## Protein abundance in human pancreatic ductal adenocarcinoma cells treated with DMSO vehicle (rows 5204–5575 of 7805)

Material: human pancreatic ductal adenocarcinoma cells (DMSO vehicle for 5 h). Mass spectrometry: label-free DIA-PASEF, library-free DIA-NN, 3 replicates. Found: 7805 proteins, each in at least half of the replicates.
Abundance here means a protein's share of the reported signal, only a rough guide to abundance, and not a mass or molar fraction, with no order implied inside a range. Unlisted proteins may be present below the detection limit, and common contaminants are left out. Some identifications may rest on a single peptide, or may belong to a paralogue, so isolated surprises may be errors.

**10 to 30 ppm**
gene_name	name
ABAT	4-aminobutyrate aminotransferase, mitochondrial
ABCC2	ATP-binding cassette sub-family C member 2
ABL1	Tyrosine-protein kinase ABL1
ACTN3	Alpha-actinin-3
ADD2	Beta-adducin
AFAP1	Actin filament-associated protein 1
ALG12	Dol-P-Man:Man(7)GlcNAc(2)-PP-Dol alpha-1,6-mannosyltransferase
ANKEF1	Ankyrin repeat and EF-hand domain-containing protein 1
ANKRD16	Ankyrin repeat domain-containing protein 16
APAF1	Apoptotic protease-activating factor 1
ARFGEF1	Brefeldin A-inhibited guanine nucleotide-exchange protein 1
ARHGAP32	Rho GTPase-activating protein 32
ARHGAP5	Rho GTPase-activating protein 5
ARID3A	AT-rich interactive domain-containing protein 3A
ATAD2	ATPase family AAA domain-containing protein 2
ATP13A3	Polyamine-transporting ATPase 13A3
ATXN7L3B	Ataxin-7-like protein 3B
BCAP29	B-cell receptor-associated protein 29
BEND3	BEN domain-containing protein 3
BMP1	Bone morphogenetic protein 1
BPGM	Bisphosphoglycerate mutase
BRAP	BRCA1-associated protein
BRMS1L	Breast cancer metastasis-suppressor 1-like protein
BTD	Biotinidase
C2CD4C	C2 calcium-dependent domain-containing protein 4C
C7orf25	UPF0415 protein C7orf25
CALCOCO1	Calcium-binding and coiled-coil domain-containing protein 1
CASKIN2	Caskin-2
CCDC106	Coiled-coil domain-containing protein 106
CCDC127	Coiled-coil domain-containing protein 127
CD14	Monocyte differentiation antigen CD14
CD276	CD276 antigen
CDC20	Cell division cycle protein 20 homolog
CDK16	Cyclin-dependent kinase 16
CEBPD	CCAAT/enhancer-binding protein delta
CENPI	Centromere protein I
CHD7	Chromodomain-helicase-DNA-binding protein 7
CLN3	Battenin
CMTM3	CKLF-like MARVEL transmembrane domain-containing protein 3
CNNM3	Metal transporter CNNM3
CNOT6L	CCR4-NOT transcription complex subunit 6-like
COX16	Cytochrome c oxidase assembly protein COX16 homolog, mitochondrial
CPNE2	Copine-2
CRYL1	Lambda-crystallin homolog
CTC1	CST complex subunit CTC1
CTDSPL	CTD small phosphatase-like protein
DCAF16	DDB1- and CUL4-associated factor 16
DCUN1D3	DCN1-like protein 3
DENND1A	DENN domain-containing protein 1A
DGCR8	Microprocessor complex subunit DGCR8
DHRSX	Polyprenol dehydrogenase
DIP2A	Disco-interacting protein 2 homolog A
DNAJC25	DnaJ homolog subfamily C member 25
DVL2	Segment polarity protein dishevelled homolog DVL-2
DYNLT1	Dynein light chain Tctex-type 1
EIF4ENIF1	Eukaryotic translation initiation factor 4E transporter
EML1	Echinoderm microtubule-associated protein-like 1
EP300	Histone acetyltransferase p300
EXD2	Exonuclease 3'-5' domain-containing protein 2
EXT2	Exostosin-2
FADD	FAS-associated death domain protein
FAM3A	Protein FAM3A
FAM89A	Protein FAM89A
FAM98C	Protein FAM98C
FANCD2	Fanconi anemia group D2 protein
FBH1	F-box DNA helicase 1
FBXL8	F-box/LRR-repeat protein 8
FBXO11	F-box only protein 11
FBXO2	F-box only protein 2
FIGNL1	Fidgetin-like protein 1
FLCN	Folliculin
FLYWCH2	FLYWCH family member 2
FN3KRP	Ketosamine-3-kinase
FNDC3A	Fibronectin type-III domain-containing protein 3A
FOXJ3	Forkhead box protein J3
FPGS	Folylpolyglutamate synthase, mitochondrial
GMIP	GEM-interacting protein
HACD2	Very-long-chain (3R)-3-hydroxyacyl-CoA dehydratase 2
ICE1	Little elongation complex subunit 1
IDUA	Alpha-L-iduronidase
IKBKB	Inhibitor of nuclear factor kappa-B kinase subunit beta
INO80E	INO80 complex subunit E
INPP5A	Inositol polyphosphate-5-phosphatase A
IREB2	Iron-responsive element-binding protein 2
KAT2A	Histone acetyltransferase KAT2A
KDELR3	ER lumen protein-retaining receptor 3
KDM3A	Lysine-specific demethylase 3A
KIAA0319L	Dyslexia-associated protein KIAA0319-like protein
KLHL11	Kelch-like protein 11
KRT7	Keratin, type II cytoskeletal 7
LAMTOR3	Ragulator complex protein LAMTOR3
LDLRAP1	Low density lipoprotein receptor adapter protein 1
LGALSL	Galectin-related protein
LIFR	Leukemia inhibitory factor receptor
LMTK2	Serine/threonine-protein kinase LMTK2
LRP1	Prolow-density lipoprotein receptor-related protein 1
MADD	MAP kinase-activating death domain protein
MALT1	Mucosa-associated lymphoid tissue lymphoma translocation protein 1
MAP2K7	Dual specificity mitogen-activated protein kinase kinase 7
MAST2	Microtubule-associated serine/threonine-protein kinase 2
MCUB	Calcium uniporter regulatory subunit MCUb, mitochondrial
MED4	Mediator of RNA polymerase II transcription subunit 4
METTL8	tRNA N(3)-cytidine methyltransferase METTL8, mitochondrial
MFSD5	Molybdate-anion transporter
MGAT4B	Alpha-1,3-mannosyl-glycoprotein 4-beta-N-acetylglucosaminyltransferase B
MGRN1	E3 ubiquitin-protein ligase MGRN1
MGST2	Microsomal glutathione S-transferase 2
MIDEAS	Mitotic deacetylase-associated SANT domain protein
MIGA2	Mitoguardin 2
MINDY1	Ubiquitin carboxyl-terminal hydrolase MINDY-1
MON1B	Vacuolar fusion protein MON1 homolog B
MORF4L2	Mortality factor 4-like protein 2
MPP1	55 kDa erythrocyte membrane protein
MRS2	Magnesium transporter MRS2 homolog, mitochondrial
MSL2	E3 ubiquitin-protein ligase MSL2
MTMR4	Phosphatidylinositol-3,5-bisphosphate 3-phosphatase MTMR4
MTRF1L	Peptide chain release factor 1-like, mitochondrial
NAA16	N-alpha-acetyltransferase 16, NatA auxiliary subunit
NACC2	Nucleus accumbens-associated protein 2
NADSYN1	Glutamine-dependent NAD(+) synthetase
NAF1	H/ACA ribonucleoprotein complex non-core subunit NAF1
NAGPA	N-acetylglucosamine-1-phosphodiester alpha-N-acetylglucosaminidase
NCOA3	Nuclear receptor coactivator 3
NOPCHAP1	NOP protein chaperone 1
NPRL3	GATOR1 complex protein NPRL3
NSD1	Histone-lysine N-methyltransferase, H3 lysine-36 specific
NSL1	Kinetochore-associated protein NSL1 homolog
OPTN	Optineurin
ORC1	Origin recognition complex subunit 1
OSBPL6	Oxysterol-binding protein-related protein 6
OTUD5	OTU domain-containing protein 5
PALS1	Protein PALS1
PATZ1	POZ-, AT hook-, and zinc finger-containing protein 1
PCIF1	mRNA (2'-O-methyladenosine-N(6)-)-methyltransferase
PDGFC	Platelet-derived growth factor C
PDK1	[Pyruvate dehydrogenase (acetyl-transferring)] kinase isozyme 1, mitochondrial
PEX1	Peroxisomal ATPase PEX1
PHF10	PHD finger protein 10
PIK3CB	Phosphatidylinositol 4,5-bisphosphate 3-kinase catalytic subunit beta isoform
POLR1F	DNA-directed RNA polymerase I subunit RPA43
POLR3H	DNA-directed RNA polymerase III subunit RPC8
PRR11	Proline-rich protein 11
PTAR1	Protein prenyltransferase alpha subunit repeat-containing protein 1
PXMP2	Peroxisomal membrane protein 2
RAB11FIP5	Rab11 family-interacting protein 5
RAI14	Ankycorbin
RBFA	Putative ribosome-binding factor A, mitochondrial
RBIS	Ribosomal biogenesis factor
RBM24/RBM38	RNA-binding protein 24
RECQL4	ATP-dependent DNA helicase Q4
RGPD3	RanBP2-like and GRIP domain-containing protein 3
RHPN2	Rhophilin-2
RING1	E3 ubiquitin-protein ligase RING1
RNF41	E3 ubiquitin-protein ligase NRDP1
RSAD1	Radical S-adenosyl methionine domain-containing protein 1, mitochondrial
SACS	Sacsin
SAMD4B	Protein Smaug homolog 2
SEPTIN5	Septin-5
SETX	Probable helicase senataxin
SFT2D2	Vesicle transport protein SFT2B
SH2B1	SH2B adapter protein 1
SH3KBP1	SH3 domain-containing kinase-binding protein 1
SIPA1	Signal-induced proliferation-associated protein 1
SLC2A3	Solute carrier family 2, facilitated glucose transporter member 3
SLC30A5	Proton-coupled zinc antiporter SLC30A5
SLC30A6	Zinc transporter 6
SLC38A7	Sodium-coupled neutral amino acid transporter 7
SMG7	Nonsense-mediated mRNA decay factor SMG7
SMYD3	Histone-lysine N-methyltransferase SMYD3
SMYD4	Protein-lysine N-methyltransferase SMYD4
SNIP1	Smad nuclear-interacting protein 1
SSH3	Protein phosphatase Slingshot homolog 3
STIM2	Stromal interaction molecule 2
STK11	Serine/threonine-protein kinase STK11
STK38L	Serine/threonine-protein kinase 38-like
STN1	CST complex subunit STN1
TADA1	Transcriptional adapter 1
TADA2B	Transcriptional adapter 2-beta
TANC2	Protein TANC2
TANK	TRAF family member-associated NF-kappa-B activator
TBC1D1	TBC1 domain family member 1
TBCK	TBC domain-containing protein kinase-like protein
TBPL1	TATA box-binding protein-like 1
TDP1	Tyrosyl-DNA phosphodiesterase 1
THAP4	Peroxynitrite isomerase THAP4
TIMELESS	Protein timeless homolog
TIMM23	Mitochondrial import inner membrane translocase subunit Tim23
TLK1	Serine/threonine-protein kinase tousled-like 1
TMBIM6	Bax inhibitor 1
TMED8	Protein TMED8
TMEM11	Transmembrane protein 11, mitochondrial
TMEM177	Transmembrane protein 177
TMEM237	Transmembrane protein 237
TMEM51	Transmembrane protein 51
TNRC6B	Trinucleotide repeat-containing gene 6B protein
TPMT	Thiopurine S-methyltransferase
TPRN	Taperin
TRIM55	Tripartite motif-containing protein 55
TRPC4AP	Short transient receptor potential channel 4-associated protein
TRPM4	Transient receptor potential cation channel subfamily M member 4
TSR2	Pre-rRNA-processing protein TSR2 homolog
TSSC4	U5 small nuclear ribonucleoprotein TSSC4
TTC14	Tetratricopeptide repeat protein 14
TTC3	E3 ubiquitin-protein ligase TTC3
TTC33	Tetratricopeptide repeat protein 33
TTC7B	Tetratricopeptide repeat protein 7B
TTK	Dual specificity protein kinase TTK
TTL	Tubulin--tyrosine ligase
TULP3	Tubby-related protein 3
TUT4	Terminal uridylyltransferase 4
TXNIP	Thioredoxin-interacting protein
USP3	Ubiquitin carboxyl-terminal hydrolase 3
USP34	Ubiquitin carboxyl-terminal hydrolase 34
USP9Y	Ubiquitin carboxyl-terminal hydrolase 9Y
UXS1	UDP-glucuronic acid decarboxylase 1
VEZT	Vezatin
WDFY3	WD repeat and FYVE domain-containing protein 3
WDR54	WD repeat-containing protein 54
WDR7	WD repeat-containing protein 7
WRN	Bifunctional 3'-5' exonuclease/ATP-dependent helicase WRN
XYLT2	Xylosyltransferase 2
YEATS4	YEATS domain-containing protein 4
ZNF146	Zinc finger protein OZF
ZNF316	Zinc finger protein 316
ZNF516	Zinc finger protein 516
ZNF579	Zinc finger protein 579
ZNF644	Zinc finger protein 644
ZWILCH	Protein zwilch homolog

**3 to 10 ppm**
symbol	protein_name
AAMDC	Mth938 domain-containing protein
ACTMAP	Actin maturation protease
ADAT2	tRNA-specific adenosine deaminase 2
ADD3	Gamma-adducin
ADSS1	Adenylosuccinate synthetase isozyme 1
AKTIP	AKT-interacting protein
ALMS1	Centrosome-associated protein ALMS1
AP4S1	AP-4 complex subunit sigma-1
APOL2	Apolipoprotein L2
ARGLU1	Arginine and glutamate-rich protein 1
ARID2	AT-rich interactive domain-containing protein 2
ARMCX5	Armadillo repeat-containing X-linked protein 5
ASCC1	Activating signal cointegrator 1 complex subunit 1
ATP11A	Phospholipid-transporting ATPase IH
ATRN	Attractin
BACH1	Transcription regulator protein BACH1
BDH2	Dehydrogenase/reductase SDR family member 6
BNIP2	BCL2/adenovirus E1B 19 kDa protein-interacting protein 2
BOLA3	BolA-like protein 3
BROX	BRO1 domain-containing protein BROX
C19orf53	Leydig cell tumor 10 kDa protein homolog
CAPN5	Calpain-5
CD109	CD109 antigen
CDC42EP3	Cdc42 effector protein 3
CDK11B	Cyclin-dependent kinase 11B
CEP44	Centrosomal protein of 44 kDa
CIAO2A	Cytosolic iron-sulfur assembly component 2A
CLDND1	Claudin domain-containing protein 1
COL6A3	Collagen alpha-3(VI) chain
COX10	Protoheme IX farnesyltransferase, mitochondrial
CTSV	Cathepsin L2
DHX34	Probable ATP-dependent RNA helicase DHX34
DIAPH3	Protein diaphanous homolog 3
DNA2	DNA replication ATP-dependent helicase/nuclease DNA2
DNAJC5	DnaJ homolog subfamily C member 5
DSCC1	Sister chromatid cohesion protein DCC1
DSN1	Kinetochore-associated protein DSN1 homolog
DTWD1	tRNA-uridine aminocarboxypropyltransferase 1
E2F3	Transcription factor E2F3
ERBB2	Receptor tyrosine-protein kinase erbB-2
ERCC1	DNA excision repair protein ERCC-1
FARP1	FERM, ARHGEF and pleckstrin domain-containing protein 1
FBXO45	F-box/SPRY domain-containing protein 1
FHIT	Bis(5'-adenosyl)-triphosphatase
FKBPL	FK506-binding protein-like
GEMIN2	Gem-associated protein 2
GSTCD	Glutathione S-transferase C-terminal domain-containing protein
GSTZ1	Maleylacetoacetate isomerase
HDAC6	Protein deacetylase HDAC6
HEATR6	HEAT repeat-containing protein 6
HOMEZ	Homeobox and leucine zipper protein Homez
IGFBP6	Insulin-like growth factor-binding protein 6
IPPK	Inositol-pentakisphosphate 2-kinase
KIAA1671	Uncharacterized protein KIAA1671
KLC4	Kinesin light chain 4
KLHDC2	Kelch domain-containing protein 2
KLHL13	Kelch-like protein 13
LAPTM4A	Lysosomal-associated transmembrane protein 4A
LETMD1	LETM1 domain-containing protein 1
LHPP	Phospholysine phosphohistidine inorganic pyrophosphate phosphatase
LIX1L	LIX1-like protein
MAP4K2	Mitogen-activated protein kinase kinase kinase kinase 2
MBD4	Methyl-CpG-binding domain protein 4
MKRN1	E3 ubiquitin-protein ligase makorin-1
MLH1	DNA mismatch repair protein Mlh1
MLST8	Target of rapamycin complex subunit LST8
MSL1	Male-specific lethal 1 homolog
MTF1	Metal regulatory transcription factor 1
MTG2	Mitochondrial ribosome-associated GTPase 2
MTM1	Myotubularin
N4BP1	NEDD4-binding protein 1
NFATC2IP	NFATC2-interacting protein
NOTCH1	Neurogenic locus notch homolog protein 1
NTHL1	Endonuclease III-like protein 1
OS9	Protein OS-9
OTUD6B	Deubiquitinase OTUD6B
PAM	Peptidyl-glycine alpha-amidating monooxygenase
PARS2	Probable proline--tRNA ligase, mitochondrial
PATJ	InaD-like protein
PDLIM3	PDZ and LIM domain protein 3
PDP2	[Pyruvate dehydrogenase [acetyl-transferring]]-phosphatase 2, mitochondrial
PECR	Peroxisomal trans-2-enoyl-CoA reductase
PEX19	Peroxisomal biogenesis factor 19
PHF1	PHD finger protein 1
PIGA	Phosphatidylinositol N-acetylglucosaminyltransferase subunit A
PITPNM1	Membrane-associated phosphatidylinositol transfer protein 1
PLEKHH3	Pleckstrin homology domain-containing family H member 3
PMS2	Mismatch repair endonuclease PMS2
POLD3	DNA polymerase delta subunit 3
PPP2R2D	Serine/threonine-protein phosphatase 2A 55 kDa regulatory subunit B delta isoform
PPP4R3B	Serine/threonine-protein phosphatase 4 regulatory subunit 3B
PRELID3B	PRELI domain containing protein 3B
PRMT6	Protein arginine N-methyltransferase 6
PTP4A2	Protein tyrosine phosphatase type IVA 2
RAB36	Ras-related protein Rab-36
RABL3	Rab-like protein 3
RAC3	Ras-related C3 botulinum toxin substrate 3
RBM23	Probable RNA-binding protein 23
RFXANK	DNA-binding protein RFXANK
RLIM	E3 ubiquitin-protein ligase RLIM
RNF113A	E3 ubiquitin-protein ligase RNF113A
RNF220	E3 ubiquitin-protein ligase RNF220
RPP14	Ribonuclease P protein subunit p14
SAC3D1	SAC3 domain-containing protein 1
SDR39U1	Epimerase family protein SDR39U1
SENP1	Sentrin-specific protease 1
SFN	14-3-3 protein sigma
SHARPIN	Sharpin
SIPA1L3	Signal-induced proliferation-associated 1-like protein 3
SMIM12	Small integral membrane protein 12
SNX13	Sorting nexin-13
SPECC1	Cytospin-B
SPINT2	Kunitz-type protease inhibitor 2
SPRED2	Sprouty-related, EVH1 domain-containing protein 2
SPRYD7	SPRY domain-containing protein 7
STK25	Serine/threonine-protein kinase 25
STXBP5	Syntaxin-binding protein 5
SUMF1	Formylglycine-generating enzyme
SYNJ2	Synaptojanin-2
TAX1BP1	Tax1-binding protein 1
TBC1D10A	TBC1 domain family member 10A
TBC1D20	TBC1 domain family member 20
TBC1D22A	TBC1 domain family member 22A
TIMM10	Mitochondrial import inner membrane translocase subunit Tim10
TMEM219	Insulin-like growth factor-binding protein 3 receptor
TMEM35B	Transmembrane protein 35B
TP53RK	EKC/KEOPS complex subunit TP53RK
TPRKB	EKC/KEOPS complex subunit TPRKB
TPST1	Protein-tyrosine sulfotransferase 1
TRAPPC13	Trafficking protein particle complex subunit 13
TTYH3	Protein tweety homolog 3
TYW3	tRNA wybutosine-synthesizing protein 3 homolog
UBP1	Upstream-binding protein 1
UBXN6	UBX domain-containing protein 6
UEVLD	Ubiquitin-conjugating enzyme E2 variant 3
UNC119	Protein unc-119 homolog A
VSIR	V-type immunoglobulin domain-containing suppressor of T-cell activation
WDR47	WD repeat-containing protein 47
WIZ	Protein Wiz
YIPF6	Protein YIPF6
ZC3H6	Zinc finger CCCH domain-containing protein 6
ZFAND6	AN1-type zinc finger protein 6
ZNF358	Zinc finger protein 358
ZZZ3	ZZ-type zinc finger-containing protein 3